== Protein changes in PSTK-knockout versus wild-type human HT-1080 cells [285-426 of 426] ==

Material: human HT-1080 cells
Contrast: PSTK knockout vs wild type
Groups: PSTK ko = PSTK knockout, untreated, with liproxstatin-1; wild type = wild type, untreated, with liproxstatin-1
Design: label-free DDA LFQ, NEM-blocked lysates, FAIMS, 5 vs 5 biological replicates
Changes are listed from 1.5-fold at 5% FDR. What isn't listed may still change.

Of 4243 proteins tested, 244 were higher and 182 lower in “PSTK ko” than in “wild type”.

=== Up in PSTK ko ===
Gene name	Protein	Factor
ACOT13	Acyl-coenzyme A thioesterase 13	1.7-fold
BPGM	Bisphosphoglycerate mutase	1.7-fold
MYO5A	Unconventional myosin-Va	1.7-fold
STUB1	E3 ubiquitin-protein ligase CHIP	1.7-fold
LMAN2L	VIP36-like protein	1.7-fold
PGD	6-phosphogluconate dehydrogenase, decarboxylating	1.7-fold
RB1	Retinoblastoma-associated protein	1.7-fold
FMNL1	Formin-like protein 1	1.7-fold
COMMD4	COMM domain-containing protein 4	1.7-fold
NSD2	Histone-lysine N-methyltransferase NSD2	1.7-fold
MTRR	Methionine synthase reductase	1.7-fold
ISY1	Pre-mRNA-splicing factor ISY1 homolog	1.7-fold
STAMBP	STAM-binding protein	1.7-fold
PTK2	Focal adhesion kinase 1	1.7-fold
COPG2	Coatomer subunit gamma-2	1.7-fold
SDHA	Succinate dehydrogenase [ubiquinone] flavoprotein subunit, mitochondrial	1.7-fold
ARHGEF7	Rho guanine nucleotide exchange factor 7	1.7-fold
CACNA2D1	Voltage-dependent calcium channel subunit alpha-2/delta-1	1.7-fold
PFKL	ATP-dependent 6-phosphofructokinase, liver type	1.7-fold
HECTD3	E3 ubiquitin-protein ligase HECTD3	1.7-fold
PRKACA	cAMP-dependent protein kinase catalytic subunit alpha	1.6-fold
TAOK3	Serine/threonine-protein kinase TAO3	1.6-fold
CCDC9	Coiled-coil domain containing 9	1.6-fold
SKIC3	Superkiller complex protein 3	1.6-fold
SMG1	Serine/threonine-protein kinase SMG1	1.6-fold
CD70	CD70 antigen	1.6-fold
ARFGEF1	Brefeldin A-inhibited guanine nucleotide-exchange protein 1	1.6-fold
RTN1	Reticulon-1	1.6-fold
TIMM50	Mitochondrial import inner membrane translocase subunit TIM50	1.6-fold
FMR1	Fragile X messenger ribonucleoprotein 1	1.6-fold
VPS52	Vacuolar protein sorting-associated protein 52 homolog	1.6-fold
ERLIN1	Erlin-1	1.6-fold
CASP8	Caspase-8	1.6-fold
NFS1	Cysteine desulfurase	1.6-fold
SERPINB6	Serpin B6	1.6-fold
SYNE1	Nesprin-1	1.6-fold
REPS1	RalBP1-associated Eps domain-containing protein 1	1.6-fold
COL6A1	Collagen alpha-1(VI) chain	1.6-fold
CTSB	Cathepsin B	1.6-fold
CHTF18	Chromosome transmission fidelity protein 18 homolog	1.6-fold
NAPA	Alpha-soluble NSF attachment protein	1.6-fold
CERT1	Ceramide transfer protein	1.6-fold
ARHGDIB	Rho GDP-dissociation inhibitor 2	1.6-fold
TRIM38	E3 ubiquitin-protein ligase TRIM38	1.6-fold
ALG5	Dolichyl-phosphate beta-glucosyltransferase	1.6-fold
HSD17B4	Peroxisomal multifunctional enzyme type 2	1.6-fold
ITGA2	Integrin alpha-2	1.6-fold
EOGT	EGF domain-specific O-linked N-acetylglucosamine transferase	1.6-fold
PRKAR1A	cAMP-dependent protein kinase type I-alpha regulatory subunit	1.6-fold
TBCD	Tubulin-specific chaperone D	1.6-fold
PRKACB	cAMP-dependent protein kinase catalytic subunit beta	1.6-fold
CANT1	Soluble calcium-activated nucleotidase 1	1.6-fold
FAHD2A	Oxaloacetate tautomerase FAHD2A, mitochondrial	1.6-fold
HAGH	Hydroxyacylglutathione hydrolase, mitochondrial	1.6-fold
NUDT5	ADP-sugar pyrophosphatase	1.6-fold
CLTB	Clathrin light chain B	1.6-fold
GET3	ATPase GET3	1.6-fold
ANXA7	Annexin A7	1.6-fold
LRCH1	Leucine-rich repeat and calponin homology domain-containing protein 1	1.6-fold
VPS53	Vacuolar protein sorting-associated protein 53 homolog	1.6-fold
DPYSL2	Dihydropyrimidinase-related protein 2	1.6-fold
MYO6	Unconventional myosin-VI	1.6-fold
GUSB	Beta-glucuronidase	1.6-fold
BCAP31	B-cell receptor-associated protein 31	1.6-fold
STT3A	Dolichyl-diphosphooligosaccharide--protein glycosyltransferase subunit STT3A	1.6-fold
RUSF1	RUS family member 1	1.5-fold
FAF2	FAS-associated factor 2	1.5-fold
CAPNS1	Calpain small subunit 1	1.5-fold
MCCC2	Methylcrotonoyl-CoA carboxylase beta chain, mitochondrial	1.5-fold
STXBP1	Syntaxin-binding protein 1	1.5-fold
SERPINE1	Plasminogen activator inhibitor 1	1.5-fold
BLVRA	Biliverdin reductase A	1.5-fold
PLBD2	Putative phospholipase B-like 2	1.5-fold
WDR1	WD repeat-containing protein 1	1.5-fold
XPO4	Exportin-4	1.5-fold
SMARCA2	SWI/SNF-related matrix-associated actin-dependent regulator of chromatin subfamily A member 2	1.5-fold
TLN1	Talin-1	1.5-fold
COTL1	Coactosin-like protein	1.5-fold
ACADVL	Very long-chain specific acyl-CoA dehydrogenase, mitochondrial	1.5-fold
HM13	Signal peptide peptidase	1.5-fold
RETREG2	Reticulophagy regulator 2	1.5-fold
PDE6D	Retinal rod rhodopsin-sensitive cGMP 3',5'-cyclic phosphodiesterase subunit delta	1.5-fold
PON2	Serum paraoxonase/arylesterase 2	1.5-fold
CAST	Calpastatin	1.5-fold
LAP3	Cytosol aminopeptidase	1.5-fold
TMX3	Protein disulfide-isomerase TMX3	1.5-fold
CAPN2	Calpain-2 catalytic subunit	1.5-fold
LYPLA1	Acyl-protein thioesterase 1	1.5-fold
TPD52L2	Tumor protein D54	1.5-fold
USP5	Ubiquitin carboxyl-terminal hydrolase 5	1.5-fold
LDLR	Low-density lipoprotein receptor	1.5-fold
VPS18	Vacuolar protein sorting-associated protein 18 homolog	1.5-fold
RAD23A	UV excision repair protein RAD23 homolog A	1.5-fold
HINT1	Adenosine 5'-monophosphoramidase HINT1	1.5-fold
GOLT1B	Vesicle transport protein GOT1B	1.5-fold
PALM2AKAP2	PALM2-AKAP2 fusion protein	1.5-fold
CMAS	N-acylneuraminate cytidylyltransferase	1.5-fold
HAUS6	HAUS augmin-like complex subunit 6	1.5-fold
ATG7	Ubiquitin-like modifier-activating enzyme ATG7	1.5-fold
ATL2	Atlastin-2	1.5-fold
TM9SF2	Transmembrane 9 superfamily member 2	1.5-fold
ACADM	Medium-chain specific acyl-CoA dehydrogenase, mitochondrial	1.5-fold

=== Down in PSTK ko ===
Gene	Protein name	Factor
CDCA2	Cell division cycle-associated protein 2	1.6-fold
BAIAP2	BAR/IMD domain-containing adapter protein 2	1.6-fold
COLGALT1	Procollagen galactosyltransferase 1	1.6-fold
ALCAM	CD166 antigen	1.6-fold
SMS	Spermine synthase	1.6-fold
SERPINH1	Serpin H1	1.6-fold
HSD17B10	3-hydroxyacyl-CoA dehydrogenase type-2	1.6-fold
PSAT1	Phosphoserine aminotransferase	1.6-fold
ATP6V1D	V-type proton ATPase subunit D	1.6-fold
FAU	Ubiquitin-like FUBI-ribosomal protein eS30 fusion protein	1.6-fold
UBXN7	UBX domain-containing protein 7	1.6-fold
RRP7A	Ribosomal RNA-processing protein 7 homolog A	1.6-fold
GPATCH4	G patch domain-containing protein 4	1.6-fold
ABCF3	ATP-binding cassette sub-family F member 3	1.6-fold
STK3	Serine/threonine-protein kinase 3	1.6-fold
TARS2	Threonine--tRNA ligase, mitochondrial	1.6-fold
RNH1	Ribonuclease inhibitor	1.6-fold
DDX3Y	ATP-dependent RNA helicase DDX3Y	1.6-fold
SDHB	Succinate dehydrogenase [ubiquinone] iron-sulfur subunit, mitochondrial	1.5-fold
RPS13	Small ribosomal subunit protein uS15	1.5-fold
GTF3C5	General transcription factor 3C polypeptide 5	1.5-fold
GRSF1	G-rich sequence factor 1	1.5-fold
PRPF39	Pre-mRNA-processing factor 39	1.5-fold
ATP1B1	Sodium/potassium-transporting ATPase subunit beta-1	1.5-fold
SH3KBP1	SH3 domain-containing kinase-binding protein 1	1.5-fold
MED1	Mediator of RNA polymerase II transcription subunit 1	1.5-fold
DDX49	Probable ATP-dependent RNA helicase DDX49	1.5-fold
POFUT2	GDP-fucose protein O-fucosyltransferase 2	1.5-fold
ACOT9	Acyl-coenzyme A thioesterase 9, mitochondrial	1.5-fold
H1-2/H1-3	Histone H1.2	1.5-fold
NUSAP1	Nucleolar and spindle-associated protein 1	1.5-fold
TOE1	Target of EGR1 protein 1	1.5-fold
PHF8	Histone lysine demethylase PHF8	1.5-fold
SMARCA1	SWI/SNF-related matrix-associated actin-dependent regulator of chromatin subfamily A member 1	1.5-fold
UBFD1	Ubiquitin domain-containing protein UBFD1	1.5-fold
FBXO22	F-box only protein 22	1.5-fold
QPCTL	Glutaminyl-peptide cyclotransferase-like protein	1.5-fold
SCML2	Sex comb on midleg-like protein 2	1.5-fold
EZR	Ezrin	1.5-fold
PDLIM5	PDZ and LIM domain protein 5	1.5-fold